## Clathrin light chain (cltb) in Xenopus tropicalis

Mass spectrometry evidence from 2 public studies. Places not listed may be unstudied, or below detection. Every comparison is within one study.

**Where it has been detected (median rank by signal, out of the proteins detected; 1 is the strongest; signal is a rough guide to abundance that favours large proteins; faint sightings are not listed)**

toe tip with claw: rank 900 of 2100 (1 study)
embryo: rank 980 of 1900 (1 study)
toe tip: rank 1200 of 2300 (1 study)

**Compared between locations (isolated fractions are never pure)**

clawless outer toe tips vs back skin [Xenopus tropicalis]: 3.7x higher (n=3)
clawed inner toe tips vs back skin [Xenopus tropicalis]: 7.9x higher (n=3)